== SMARCA1 – SWI/SNF related, matrix associated, actin dependent regulator of chromatin, subfamily a, member 1 in Chlorocebus sabaeus ==

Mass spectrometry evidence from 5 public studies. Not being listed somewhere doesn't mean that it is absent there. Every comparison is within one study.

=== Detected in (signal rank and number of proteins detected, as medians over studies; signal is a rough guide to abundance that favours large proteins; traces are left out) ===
- Vero E6 cells [#1000 of 5100 (2 studies, 780 to 1300)]
- COS-7 cells [#1900 of 7900 (1 study)]
- Vero E6 cells (Chlorocebus sabaeus with Severe acute respiratory syndrome coronavirus 2) [#1400 of 4300 (4 studies, 580 to 2300)]